# Mus musculus Ipo7, Importin-7 (entries 1 to 224 of 448)

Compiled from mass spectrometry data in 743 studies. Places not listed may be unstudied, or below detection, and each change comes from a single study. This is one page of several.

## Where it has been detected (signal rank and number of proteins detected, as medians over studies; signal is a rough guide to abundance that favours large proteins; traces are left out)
- B16-F10 cells  #200 of 7400 (1 study)
- muscle satellite cells  #130 of 2700 (1 study)
- Ba/F3 cells  #250 of 4900 (3 studies, 200 to 420)
- pericytes  #260 of 5000 (1 study)
- somites  #350 of 7500 (1 study)
- anterior presomitic mesoderm  #360 of 7500 (1 study)
- head  #340 of 5800 (1 study)
- MH22a cells  #360 of 6300 (1 study)
- lens fiber cells  #220 of 2300 (1 study)
- activated CD4+ T cells  #340 of 4600 (2 studies, 260 to 420)
- posterior presomitic mesoderm  #440 of 7400 (1 study)
- embryo head  #450 of 7400 (1 study)
- CGR8 cells  #400 of 6000 (1 study)
- NCU10K cells  #320 of 3600 (1 study)
- immortalized macrophages  #390 of 4900 (1 study)
- blastocyst  #360 of 4200 (5 studies, 260 to 1600)
- spinal cord neural stem cells  #420 of 5400 (1 study)
- N9 microglia  #470 of 6300 (1 study)
- NSC-34 cells  #480 of 6300 (1 study)
- bEnd.3 cells  #450 of 5300 (2 studies, 400 to 500)
- neocortex  #450 of 5100 (1 study)
- blood progenitor cells  #570 of 8300 (1 study)
- morula  #310 of 2400 (4 studies, 270 to 510)
- CT26 cells  #290 of 2100 (1 study)
- AML12 cells  #410 of 4100 (3 studies, 340 to 430)
- retinal progenitor cells  #450 of 4700 (1 study)
- mammary tumor cells  #340 of 2700 (1 study)
- gastruloids  #470 of 5000 (1 study)
- cytotoxic T cells  #560 of 6600 (5 studies, 470 to 950)
- midbrain  #500 of 5100 (1 study)
- AML cells  #520 of 5600 (1 study)
- LM3 cells  #540 of 5800 (1 study)
- KPK cells  #430 of 3700 (1 study)
- B16 cells  #530 of 5600 (1 study)
- lens  #410 of 3100 (2 studies, 330 to 480)
- immortalized bone marrow-derived macrophages  #530 of 5100 (3 studies, 480 to 950)
- activated B cells  #660 of 7800 (2 studies, 620 to 710)
- iKras PDAC cells  #540 of 5100 (1 study)
- LLC cells  #560 of 5500 (1 study)
- BMA3.1A7 cells  #570 of 5500 (1 study)
- ML-1 cells  #670 of 7000 (1 study)
- lung adenocarcinoma cells  #620 of 5500 (1 study)
- Th2 cells  #720 of 7200 (2 studies, 220 to 1200)
- neural progenitor cells  #420 of 2400 (3 studies, 200 to 590)
- fibroblasts  #690 of 6400 (2 studies, 520 to 850)
- primary myoblasts  #620 of 5000 (2 studies, 500 to 740)
- CLU177 cells  #570 of 4100 (1 study)
- TtT/GF cells  #400 of 2000 (1 study)
- kidney medullary cells  #580 of 4200 (1 study)
- lung fibroblasts  #760 of 7100 (1 study)
- reticulocytes  #410 of 2000 (1 study)
- T-cell blasts  #590 of 4100 (1 study)
- IMG microglial cells  #820 of 7700 (2 studies, 780 to 860)
- Hepa 1-6 cells  #740 of 6100 (2 studies, 400 to 1100)
- Pfa1 cells  #600 of 4100 (1 study)
- cortical neurons (Mus musculus with West Nile virus)  #660 of 4800 (1 study)
- embryonic cerebral cortex  #750 of 6200 (2 studies, 580 to 920)
- cancer-associated fibroblasts  #720 of 5500 (1 study)
- BV-2 cells  #750 of 6000 (5 studies, 300 to 1000)
- bone marrow pro/pre-B cells  #630 of 4200 (1 study)
- embryonic stem cells  #690 of 4900 (26 studies, middle half 450 to 1100)
- lymph node T cells  #840 of 7000 (1 study)
- 8-cell embryo  #440 of 1900 (4 studies, 350 to 520)
- hepatoma cells  #940 of 8600 (1 study)
- embryonic fibroblasts  #710 of 5000 (25 studies, middle half 440 to 1000)
- cortico-hippocampal neurons  #640 of 3800 (1 study)
- spinal cord stem cell cultures  #750 of 4900 (1 study)
- corpus callosum  #760 of 5100 (2 studies, 710 to 820)
- thymus  #950 of 7800 (3 studies, 650 to 1400)
- NIH-3T3 cells  #730 of 4600 (8 studies, middle half 460 to 910)
- MEF cells  #780 of 5100 (1 study)
- MutuDC cells  #880 of 6400 (1 study)
- CD8+ T cells  #900 of 6500 (15 studies, middle half 700 to 1400)
- RAW264.7 cells  #800 of 5100 (4 studies, 640 to 920)
- primary neurons  #1100 of 9200 (1 study)
- C2C12 cells  #890 of 6100 (2 studies, 720 to 1100)
- intestinal organoids  #780 of 4600 (3 studies, 760 to 860)
- pancreatic cancer cells  #970 of 7100 (1 study)
- spermatocytes  #990 of 7000 (1 study)
- neural retina  #960 of 6200 (2 studies, 950 to 970)
- embryo  #900 of 5400 (2 studies, 420 to 1400)
- thalamus  #880 of 5200 (2 studies, 870 to 880)
- cortical neurons  #860 of 4900 (9 studies, middle half 720 to 1200)
- MPC3 cells  #620 of 2500 (1 study)
- tenocytes  #980 of 6200 (1 study)
- medial prefrontal cortex  #610 of 2400 (1 study)
- T cells  #980 of 6100 (3 studies, 720 to 1200)
- forebrain excitatory neurons  #860 of 4700 (1 study)
- activated splenocytes  #900 of 5000 (1 study)
- hippocampal neurons  #1100 of 7300 (2 studies, 930 to 1300)
- diaphragm  #1000 of 6100 (1 study)
- J774A.1 cells  #990 of 5900 (1 study)
- Th17 cells  #880 of 4600 (2 studies, 570 to 1200)
- neural stem cells  #770 of 3600 (4 studies, 240 to 1300)
- cortical astrocytes  #810 of 3900 (2 studies)
- forebrain  #1100 of 7600 (1 study)
- neuroblastoma tumor  #1200 of 8200 (2 studies, 640 to 1800)
- osteoclasts  #780 of 3400 (1 study)
- inhibitory forebrain neurons  #820 of 3800 (1 study)
- RAW264.7 cells (Mus musculus with Streptococcus suis)  #710 of 2800 (1 study)
- cortical cultures  #700 of 2700 (2 studies, 540 to 850)
- forepaw  #800 of 3500 (1 study)
- tail tendon  #660 of 2300 (1 study)
- cardiac outflow tract  #1100 of 6200 (1 study)
- Hoxb8 progenitor cells  #960 of 4800 (1 study)
- back skin  #840 of 3600 (1 study)
- skin fibroblasts  #1000 of 5400 (1 study)
- cortical cultures (Mus musculus with Human alphaherpesvirus 1)  #900 of 4100 (1 study)
- lymph node fibroblastic reticular cells  #740 of 2800 (1 study)
- lung tumor-derived cells  #600 of 1800 (1 study)
- granulosa cells  #800 of 3200 (1 study)
- paw skin  #1200 of 6900 (2 studies, 1100 to 1300)
- muscle stem cells  #1100 of 5900 (2 studies, 620 to 1600)
- Pfa1 embryonic fibroblasts  #630 of 1900 (1 study)
- preosteoclasts  #1100 of 5600 (1 study)
- late 2-cell embryo  #1000 of 5200 (2 studies, 850 to 1200)
- pancreatic epithelial cells  #1100 of 5400 (1 study)
- liver sinusoidal endothelial cells  #1200 of 6500 (1 study)
- Neuro-2a cells  #1100 of 5200 (4 studies, 740 to 1700)
- calvaria  #1000 of 4600 (1 study)
- cortex  #970 of 4200 (3 studies, 810 to 1400)
- B cells  #1300 of 6800 (2 studies, 580 to 1900)
- bone marrow-derived macrophages  #1100 of 5600 (10 studies, middle half 860 to 2000)
- MII oocytes  #1100 of 5200 (3 studies, 1000 to 1500)
- mIMCD-3 cells  #1100 of 5100 (2 studies, 730 to 1500)
- pancreas  #1300 of 7000 (3 studies, 270 to 1400)
- mixed forebrain culture  #890 of 3300 (1 study)
- Paneth cells  #1000 of 4600 (1 study)
- stomach  #1400 of 7700 (3 studies, 550 to 2000)
- germinal vesicle oocytes  #950 of 3800 (2 studies, 920 to 980)
- hippocampal slice culture  #660 of 1800 (1 study)
- prefrontal cortex  #1200 of 5600 (4 studies, 450 to 1300)
- ileum  #970 of 3800 (2 studies, 700 to 1200)
- forearm bone  #1300 of 6400 (1 study)
- gastric epithelial cells  #1100 of 4400 (1 study)
- lung tumor  #1100 of 5000 (2 studies, 700 to 1500)
- glomeruli  #1600 of 9700 (1 study)
- spleen T cells  #920 of 3300 (1 study)
- leukemia stem cells  #1300 of 6100 (2 studies, 910 to 1600)
- rectus femoris muscle  #850 of 2700 (1 study)
- gonadal white adipocytes  #1400 of 7600 (1 study)
- calvarial osteoblasts  #1200 of 4800 (1 study)
- brainstem  #1200 of 5000 (2 studies, 710 to 1600)
- 4-cell embryo  #690 of 1700 (4 studies, 340 to 940)
- KP-1 cells  #1000 of 3600 (1 study)
- quadriceps muscle  #930 of 3100 (3 studies, 740 to 1600)
- reprogrammed hepatocytes  #1000 of 3800 (1 study)
- pelvis  #1300 of 6100 (1 study)
- femur  #1300 of 6200 (1 study)
- ovary  #1400 of 6900 (2 studies, 1200 to 1600)
- activated T cells  #800 of 2300 (1 study)
- Paneth cells (Mus musculus with Salmonella enterica)  #1100 of 4600 (1 study)
- distal colon  #1300 of 6000 (1 study)
- peripheral nerve  #920 of 2900 (1 study)
- small cell lung cancer cells  #1300 of 5700 (1 study)
- liver endothelial cells  #1100 of 4100 (1 study)
- late 1-cell embryo  #1200 of 5200 (2 studies, 1100 to 1400)
- naive CD4+ T cells  #1100 of 3800 (3 studies, 700 to 1500)
- hippocampus  #1200 of 4300 (41 studies, middle half 990 to 1400)
- CD4+ T cells  #1400 of 6600 (8 studies, middle half 1100 to 1700)
- C2C12 myoblasts  #740 of 1700 (1 study)
- soleus muscle  #1200 of 4500 (6 studies, 560 to 1600)
- pluripotent stem cells  #1500 of 7000 (1 study)
- proximal colon  #1400 of 5900 (1 study)
- spleen  #1400 of 6300 (12 studies, middle half 1100 to 1700)
- mast cells  #1500 of 6600 (1 study)
- cerebral cortex  #1200 of 4500 (15 studies, middle half 940 to 1600)
- jejunum  #1400 of 5400 (3 studies, 1200 to 2700)
- brain  #1300 of 5000 (42 studies, middle half 1000 to 1500)
- skin  #1400 of 5500 (2 studies, 1300 to 1400)
- spleen B cells  #1400 of 5900 (2 studies, 1100 to 1700)
- heart left ventricle  #1200 of 4200 (5 studies, 950 to 2000)
- round spermatids  #1400 of 6100 (2 studies, 1300 to 1600)
- cultured microglia  #1500 of 7000 (1 study)
- peritoneal exudate cells  #1300 of 4700 (1 study)
- colon  #1200 of 3900 (9 studies, middle half 1000 to 1500)
- pre-B cells  #1000 of 3000 (2 studies, 480 to 1600)
- hematopoietic stem cells  #1300 of 5100 (2 studies, 990 to 1700)
- spinal cord macrophages  #1700 of 8400 (1 study)
- bone marrow  #1300 of 4400 (4 studies, 920 to 1600)
- bone marrow monocytes  #1200 of 4100 (1 study)
- pancreatic islets  #1500 of 5900 (5 studies, 1300 to 2100)
- cultured hippocampal neurons  #1300 of 4400 (1 study)
- fetal liver HSPCs  #1200 of 3800 (1 study)
- cardiac endothelial cells  #890 of 2100 (1 study)
- retina  #1100 of 3100 (15 studies, middle half 680 to 1200)
- colon (Mus musculus with Citrobacter rodentium)  #1300 of 4700 (1 study)
- glomerulus  #1500 of 6100 (3 studies, 1500 to 3500)
- marginal zone B cells  #1400 of 4900 (1 study)
- splenic marginal zone B cells  #1400 of 4900 (1 study)
- hematopoietic progenitor cells  #1600 of 6600 (1 study)
- oocytes and preimplantation embryos  #1000 of 2600 (1 study)
- testis  #1500 of 5500 (8 studies, middle half 1300 to 1900)
- GT1-7 cells  #1200 of 3700 (1 study)
- hippocampal CA pyramidal cell layer  #1300 of 3800 (1 study)
- heart infarct border zone  #1100 of 2900 (1 study)
- hypothalamus  #1300 of 3900 (9 studies, middle half 980 to 1600)
- sciatic nerve  #1500 of 5500 (6 studies, 570 to 2300)
- lung  #1600 of 5700 (18 studies, middle half 1300 to 1800)
- dorsal root ganglion  #1900 of 7900 (3 studies, 720 to 2000)
- 2-cell embryo  #910 of 1800 (2 studies, 830 to 980)
- thoracic aorta  #1900 of 7900 (1 study)
- natural killer cells  #1400 of 4600 (2 studies, 1300 to 1500)
- alveolar macrophages  #1300 of 4000 (1 study)
- spermatogonia  #1600 of 5900 (2 studies, 1400 to 1800)
- striatum  #1600 of 5700 (7 studies, 510 to 1900)
- astrocytes  #1800 of 6800 (2 studies, 1500 to 2000)
- podocytes  #1600 of 5500 (2 studies)
- Y1 cells  #1300 of 3400 (1 study)
- skeletal muscle  #1300 of 3700 (12 studies, middle half 800 to 1700)
- extensor digitorum longus muscle  #1300 of 3400 (2 studies, 930 to 1600)
- nucleus accumbens  #950 of 1900 (3 studies, 830 to 1200)
- suprachiasmatic nucleus  #850 of 1500 (1 study)
- MIN6 cells  #1700 of 5600 (2 studies, 640 to 2700)
- triceps brachii muscle  #990 of 2000 (1 study)
- adipose tissue  #1800 of 6500 (1 study)
- dentate gyrus granule cell layer  #1400 of 3700 (1 study)
- hepatocellular carcinoma tumor  #740 of 1100 (1 study)
- medial forebrain bundle  #870 of 1500 (1 study)
- cone photoreceptors  #760 of 1100 (1 study)
- pancreatic cancer organoids  #1600 of 5100 (1 study)
- peritoneal mast cells  #1600 of 4700 (1 study)
- full-grown oocytes  #1400 of 3800 (2 studies, 950 to 1800)
- ventral mesencephalon  #870 of 1500 (1 study)